Mannose 1-phosphate

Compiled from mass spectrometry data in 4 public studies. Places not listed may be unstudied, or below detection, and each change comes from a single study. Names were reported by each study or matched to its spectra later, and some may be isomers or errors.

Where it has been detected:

- lung (Mus musculus) — 1 study
- podocytes (Mus musculus) — 1 study
- feces (Mus musculus) — 1 study
- gill (Palaemon serratus) — 1 study
- gonad (Palaemon serratus) — 1 study
- hepatopancreas (Palaemon serratus) — 1 study
- muscle (Palaemon serratus) — 1 study
- nervous gland (Palaemon serratus) — 1 study

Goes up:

- gonads of adult male Palaemon serratus prawns vs gonads of adult female Palaemon serratus prawns; male vs female gonads: 11× (n=10)

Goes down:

- differentiated mouse podocyte cell line cells; Pgc1-alpha overexpression vs Tug1 knockdown alone: 1.5× (n=3)